## Danio rerio pogzb, Pogo transposable element-derived with ZNF domain b [F1R5F8]

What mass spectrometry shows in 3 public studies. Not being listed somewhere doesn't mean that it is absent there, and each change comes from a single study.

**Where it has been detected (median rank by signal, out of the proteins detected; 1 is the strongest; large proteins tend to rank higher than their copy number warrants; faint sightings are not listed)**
• larval trunk — rank 680 of 5700 (1 study)
• eye — rank 320 of 560 (1 study)
• embryo — rank 3500 of 7700 (1 study)